**GTF3C3 – General transcription factor IIIC subunit 3, Chlorocebus sabaeus**

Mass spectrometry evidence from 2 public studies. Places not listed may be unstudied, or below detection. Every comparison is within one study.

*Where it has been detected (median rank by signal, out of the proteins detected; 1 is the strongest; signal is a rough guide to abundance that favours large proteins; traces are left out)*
  COS-7 cells | rank 2100 of 7900 (1 study)
  Vero E6 cells | rank 2400 of 6100 (1 study)
  Vero E6 cells (Chlorocebus sabaeus with Severe acute respiratory syndrome coronavirus 2) | rank 2600 of 6100 (1 study)